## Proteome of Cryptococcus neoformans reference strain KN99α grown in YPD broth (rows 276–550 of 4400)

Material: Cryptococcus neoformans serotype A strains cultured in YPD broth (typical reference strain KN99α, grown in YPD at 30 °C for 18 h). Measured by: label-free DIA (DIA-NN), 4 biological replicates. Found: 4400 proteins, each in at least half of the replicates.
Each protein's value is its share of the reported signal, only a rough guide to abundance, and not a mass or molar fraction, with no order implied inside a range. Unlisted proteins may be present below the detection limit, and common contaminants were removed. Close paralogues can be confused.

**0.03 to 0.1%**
ADE16 (Bifunctional purine biosynthesis protein ADE16)
ADK1 (Adenylate kinase)
CCP1 (Cytochrome c peroxidase, mitochondrial)
CDA1 (Chitin deacetylase 1)
CLU1 (Clustered mitochondria protein homolog)
CMT1 (Copper metallothionein 1)
CNAG_00006 (Prohibitin)
CNAG_00038 (Alcohol dehydrogenase)
CNAG_00057 (fructose-bisphosphatase)
CNAG_00058 (T-complex protein 1 subunit epsilon)
CNAG_00062 (26S proteasome regulatory subunit N3)
CNAG_00072 (protein disulfide-isomerase)
CNAG_00088 (Prohibitin)
CNAG_00100 (Stress-induced-phosphoprotein 1)
CNAG_00115 (Chlorophyll synthesis pathway protein BchC)
CNAG_00121 (Glycerol-3-phosphate dehydrogenase)
CNAG_00136 (E1 ubiquitin-activating enzyme)
CNAG_00165 (S-methyl-5'-thioadenosine phosphorylase)
CNAG_00176 (Glutamate carboxypeptidase)
CNAG_00232 (Large subunit ribosomal protein L30e)
CNAG_00256 (aspartate-semialdehyde dehydrogenase)
CNAG_00280 (Complement component 1 Q subcomponent-binding protein, mitochondrial)
CNAG_00287 (Cytoplasmic protein)
CNAG_00318 (Actin-related protein 2/3 complex subunit 5)
CNAG_00413 (Nuclear protein)
CNAG_00441 (Inosine-5'-monophosphate dehydrogenase)
CNAG_00450 (3-isopropylmalate dehydrogenase)
CNAG_00453 (Mitochondrial protein)
CNAG_00509 (Eukaryotic translation initiation factor 3 subunit M)
CNAG_00584 (Profilin)
CNAG_00622 (acetylornithine transaminase)
CNAG_00649 (Tryptophan synthase)
CNAG_00711 (DUF427 domain-containing protein)
CNAG_00735 (aldehyde dehydrogenase (NAD(+)))
CNAG_00741 (RNA helicase)
CNAG_00743 (Imidazole glycerol phosphate synthase hisHF)
CNAG_00779 (Large subunit ribosomal protein L27e)
CNAG_00879 (NAD-specific glutamate dehydrogenase)
CNAG_00891 (ATP-binding cassette, subfamily F, member 2)
CNAG_00921 (Glutathione transferase)
CNAG_01010 (Mitochondrial fission process protein 1)
CNAG_01018 (Eukaryotic translation initiation factor 2 subunit gamma)
CNAG_01035 (Proteasome subunit alpha type)
CNAG_01052 (Uncharacterized protein)
CNAG_01083 (26S proteasome regulatory subunit N5)
CNAG_01111 (Eukaryotic translation initiation factor 3 subunit K)
CNAG_01164 (glutamine--fructose-6-phosphate transaminase (isomerizing))
CNAG_01181 (Small subunit ribosomal protein S27Ae)
CNAG_01182 (Cytoplasmic protein)
CNAG_01198 (Sm protein F)
CNAG_01224 (Large subunit ribosomal protein L18-A)
CNAG_01253 (Mitochondrial import inner membrane translocase subunit)
CNAG_01264 (Homoisocitrate dehydrogenase)
CNAG_01287 (NADH dehydrogenase [ubiquinone] flavoprotein 1, mitochondrial)
CNAG_01295 (Acyl carrier protein)
CNAG_01302 (DUF423-domain-containing protein)
CNAG_01323 (Complex III subunit 7)
CNAG_01395 (Ribose-5-phosphate isomerase)
CNAG_01400 (Phospho-2-dehydro-3-deoxyheptonate aldolase)
CNAG_01404 (Hsp71-like protein)
CNAG_01414 (Coatomer subunit delta)
CNAG_01435 (serine--tRNA ligase)
CNAG_01568 (T-complex protein 1 subunit alpha)
CNAG_01607 (Thioredoxin)
CNAG_01657 (fumarate hydratase)
CNAG_01682 (Mitochondrial outer membrane 72K protein)
CNAG_01737 (Methylsterol monooxygenase)
CNAG_01750 (Hsp72-like protein)
CNAG_01751 (Uncharacterized protein)
CNAG_01799 (Cytochrome b-c1 complex subunit 8)
CNAG_01800 (Uncharacterized protein)
CNAG_01840 (Tubulin beta chain)
CNAG_01881 (GrpE protein homolog, mitochondrial)
CNAG_01893 (Glutathione S-transferase Gst3)
CNAG_01961 (MSP domain-containing protein)
CNAG_01981 (Sulfide:quinone oxidoreductase)
CNAG_02030 (Glyoxal oxidase)
CNAG_02079 (Cytoplasmic protein)
CNAG_02091 (Nucleosome assembly protein 1-like 1)
CNAG_02099 (Fatty acid synthase subunit beta, fungi type)
CNAG_02106 (Mitochondrial intermembrane space import and assembly protein 40)
CNAG_02133 (6-phosphogluconolactonase)
CNAG_02140 (NADH dehydrogenase [ubiquinone] 1 alpha subcomplex subunit)
CNAG_02177 (Serine/threonine-protein phosphatase)
CNAG_02230 (Phosphoketolase)
CNAG_02263 (GST N-terminal domain-containing protein)
CNAG_02292 (Superoxide dismutase 1 copper chaperone)
CNAG_02315 (Cytochrome b-c1 complex subunit Rieske, mitochondrial)
CNAG_02326 (V-type proton ATPase catalytic subunit A)
CNAG_02327 (Xaa-Pro dipeptidase)
CNAG_02367 (GTP-binding protein ypt3)
CNAG_02399 (Glutathione reductase)
CNAG_02403 (NADH dehydrogenase [ubiquinone] 1 beta subcomplex subunit 9)
CNAG_02434 (Copper chaperone)
CNAG_02437 (rRNA biogenesis protein RRP5)
CNAG_02503 (Glutathione peroxidase)
CNAG_02575 (RAB small monomeric GTPase)
CNAG_02585 (VWFA domain-containing protein)
CNAG_02664 (D-lactate dehydrogenase)
CNAG_02710 (T-complex protein 1 subunit gamma)
CNAG_02736 (CCT-theta)
CNAG_02761 (Inorganic phosphate transporter pho88)
CNAG_02814 (Glycerol-3-phosphate dehydrogenase)
CNAG_02815 (Glycerol-3-phosphate dehydrogenase)
CNAG_02852 (4-aminobutyrate transaminase)
CNAG_02858 (Adenylosuccinate synthetase)
CNAG_02880 (Obg-like ATPase 1)
CNAG_02883 (Rho family protein)
CNAG_02896 (Hydroxymethylglutaryl-CoA synthase)
CNAG_02920 (Hydrolase)
CNAG_02925 (D-arabinitol 2-dehydrogenase)
CNAG_02938 (Cytochrome c oxidase subunit 6a)
CNAG_02961 (F-type H-transporting ATPase subunit J)
CNAG_02986 (ADP-ribose pyrophosphatase)
CNAG_02991 (Cofilin)
CNAG_03002 (Uncharacterized protein)
CNAG_03004 (Riboflavin synthase)
CNAG_03040 (Transketolase)
CNAG_03142 (Uncharacterized protein)
CNAG_03146 (Alpha-amylase)
CNAG_03153 (Sec14 cytosolic factor)
CNAG_03202 (Adenylate cyclase)
CNAG_03249 (THO complex subunit 4)
CNAG_03251 (ADP-ribosylation factor)
CNAG_03298 (ATP synthase subunit e, mitochondrial)
CNAG_03301 (Mitochondrial import inner membrane translocase subunit)
CNAG_03315 (GTP-binding protein rhoA)
CNAG_03435 (13 kDa ribonucleoprotein-associated protein)
CNAG_03438 (Hexose transporter)
CNAG_03476 (Spermidine synthase)
CNAG_03517 (NADH dehydrogenase)
CNAG_03544 (Uncharacterized protein)
CNAG_03588 (Alpha-aminoadipate reductase)
CNAG_03641 (Eukaryotic translation initiation factor 3 subunit D)
CNAG_03663 (L-lactate dehydrogenase)
CNAG_03677 (Uncharacterized protein)
CNAG_03679 (acylphosphatase)
CNAG_03688 (Uncharacterized protein)
CNAG_03722 (RAN protein binding protein)
CNAG_03759 (Conidiation-specific protein 6)
CNAG_03769 (Phosphotransferase)
CNAG_03771 (DNA binding protein Ncp1)
CNAG_03863 (Protein arginine N-methyltransferase 1)
CNAG_03864 (ADF-H domain-containing protein)
CNAG_03904 (26S protease regulatory subunit 6B)
CNAG_03920 (Isocitrate dehydrogenase)
CNAG_03936 (NAD(P)H:quinone oxidoreductase, type IV)
CNAG_03944 (Chaperone regulator)
CNAG_03951 (Uncharacterized protein)
CNAG_03968 (Polyadenylate-binding protein 2)
CNAG_03974 (NmrA-like domain-containing protein)
CNAG_03985 (Grx4 family monothiol glutaredoxin)
CNAG_04009 (Aminopeptidase 2)
CNAG_04017 (Peptide-methionine (R)-S-oxide reductase)
CNAG_04028 (RNA binding protein)
CNAG_04064 (CHCH domain-containing protein)
CNAG_04071 (Proteasome subunit alpha type)
CNAG_04163 (Proteophosphoglycan ppg4)
CNAG_04179 (Lysine--tRNA ligase)
CNAG_04209 (Voltage-gated potassium channel protein beta-2 subunit)
CNAG_04212 (DUF1690 domain-containing protein)
CNAG_04219 (Lactoylglutathione lyase)
CNAG_04237 (ABM domain-containing protein)
CNAG_04284 (PWWP domain-containing protein)
CNAG_04287 (Mitochondrial import inner membrane translocase subunit)
CNAG_04327 (K Homology domain-containing protein)
CNAG_04439 (Vacuolar proton pump subunit B)
CNAG_04465 (Small nuclear ribonucleoprotein)
CNAG_04478 (Uncharacterized protein)
CNAG_04531 (Enoyl-CoA hydratase)
CNAG_04584 (Poly(RC)-binding protein 2/3/4)
CNAG_04625 (Cerevisin)
CNAG_04676 (ATP-dependent 6-phosphofructokinase)
CNAG_04800 (phenylalanine--tRNA ligase)
CNAG_04851 (Transitional endoplasmic reticulum ATPase)
CNAG_04899 (Cytoplasmic protein)
CNAG_04903 (Uncharacterized protein)
CNAG_04904 (Clathrin heavy chain)
CNAG_04948 (Tubulin beta chain)
CNAG_04981 (Catalase)
CNAG_05001 (Thioredoxin domain-containing protein)
CNAG_05031 (Succinyl-CoA:3-ketoacid-coenzyme A transferase)
CNAG_05041 (NADH-ubiquinone oxidoreductase subunit 8)
CNAG_05059 (Pyruvate dehydrogenase E1 component subunit beta)
CNAG_05069 (Ubiquinol-cytochrome c reductase subunit 10)
CNAG_05070 (Sulfite reductase (NADPH) hemoprotein, beta-component)
CNAG_05131 (HMG box domain-containing protein)
CNAG_05197 (NADH-ubiquinone oxidoreductase)
CNAG_05251 (Hyaluronan/mRNA-binding protein domain-containing protein)
CNAG_05292 (Alpha,alpha-trehalose-phosphate synthase (UDP-forming))
CNAG_05301 (Coronin)
CNAG_05351 (Phosphomannomutase)
CNAG_05366 (Eukaryotic translation initiation factor 2A)
CNAG_05398 (phosphoserine transaminase)
CNAG_05425 (asparagine synthase (glutamine-hydrolyzing))
CNAG_05434 (NADH dehydrogenase (Ubiquinone) 1 alpha subcomplex 2)
CNAG_05437 (Nascent polypeptide-associated complex subunit beta)
CNAG_05480 (Phosphotransferase)
CNAG_05496 (2-isopropylmalate synthase)
CNAG_05497 (dihydroxy-acid dehydratase)
CNAG_05556 (60S ribosomal protein L38)
CNAG_05578 (Complex I-B15)
CNAG_05623 (Chorismate synthase)
CNAG_05631 (NADH-ubiquinone oxidoreductase 49 kDa subunit, mitochondrial)
CNAG_05682 (TMEM205-like domain-containing protein)
CNAG_05696 (E2 ubiquitin-conjugating enzyme)
CNAG_05701 (Actin lateral binding protein)
CNAG_05759 (Acetyl-CoA carboxylase/biotin carboxylase)
CNAG_05800 (Large subunit ribosomal protein L33-b)
CNAG_05827 (Methionine-tRNA ligase, beta subunit)
CNAG_05900 (glycine--tRNA ligase)
CNAG_05907 (Pyruvate carboxylase)
CNAG_05932 (peptidylprolyl isomerase)
CNAG_05935 (Uridylate kinase)
CNAG_05978 (glutamate--tRNA ligase)
CNAG_05980 (Large subunit ribosomal protein L7/L12)
CNAG_05997 (Uncharacterized protein)
CNAG_06026 (Aspartate aminotransferase)
CNAG_06079 (Proliferating cell nuclear antigen)
CNAG_06096 (Tricarboxylate carrier)
CNAG_06106 (Chaperone regulator)
CNAG_06112 (Ammonium-dependent carbamoyl phosphate synthetase)
CNAG_06122 (Glycerol-1-phosphatase)
CNAG_06123 (leucine--tRNA ligase)
CNAG_06140 (Long-chain fatty acid transporter)
CNAG_06147 (Uncharacterized protein)
CNAG_06151 (Osomolarity two-component system, phosphorelay intermediate protein YPD1)
CNAG_06168 (S-(hydroxymethyl)glutathione dehydrogenase)
CNAG_06169 (Uncharacterized protein)
CNAG_06170 (S-formylglutathione hydrolase)
CNAG_06222 (Large subunit ribosomal protein L32e)
CNAG_06238 (Glutathione S-transferase)
CNAG_06240 (Protein disulfide-isomerase)
CNAG_06364 (Enhancer of polycomb-like protein)
CNAG_06370 (Branched-chain-amino-acid aminotransferase)
CNAG_06421 (Acetolactate synthase, small subunit)
CNAG_06475 (RNA polymerase II degradation factor 1)
CNAG_06511 (Uncharacterized protein)
CNAG_06544 (Non-histone chromosomal protein 6)
CNAG_06602 (D-lactate dehydratase)
CNAG_06633 (Small subunit ribosomal protein S15)
CNAG_06638 (Malic enzyme)
CNAG_06646 (Protein YOP1)
CNAG_06669 (Thiamine-binding protein domain-containing protein)
CNAG_06710 (ADF-H domain-containing protein)
CNAG_06755 (threonine--tRNA ligase)
CNAG_06800 (Uncharacterized protein)
CNAG_06847 (Small subunit ribosomal protein S28)
CNAG_06849 (Saccharopine dehydrogenase)
CNAG_06905 (Cytoplasmic protein)
CNAG_06908 (pyridoxal 5'-phosphate synthase (glutamine hydrolyzing))
CNAG_07347 (Heat shock protein)
CNAG_07359 (Atypical/ABC1/ABC1-C protein kinase)
CNAG_07362 (Nucleolin)
CNAG_07442 (Phosphatidylglycerol/phosphatidylinositol transfer protein)
CNAG_07502 (CTP synthase)
CNAG_07558 (CS domain-containing protein)
CNAG_07675 (Neurofibromin 1)
CNAG_07740 (Phosphoserine phosphatase)
CNAG_07746 (Methylenetetrahydrofolate dehydrogenase (NADP))
CNAG_07778 (Translation initiation factor 2 subunit 1)
CNAG_07801 (Aldo-keto reductase)
CNAG_07808 (alanine--glyoxylate transaminase)
CNAG_07810 (MICOS complex subunit MIC60)
CNAG_07863 (26S proteasome regulatory subunit RPN1)
CNAG_07927 (Cx9C motif-containing protein 4, mitochondrial)
CNAG_07965 (NAD binding dehydrogenase)
CNE1 (Calnexin)
HOG1 (Mitogen-activated protein kinase HOG1)
ILV2 (Acetolactate synthase, mitochondrial)
INT6 (Eukaryotic translation initiation factor 3 subunit E)
NIP1 (Eukaryotic translation initiation factor 3 subunit C)
THR4 (Threonine synthase)
TIF34 (Eukaryotic translation initiation factor 3 subunit I)
TPS2 (Trehalose-6-phosphate phosphatase)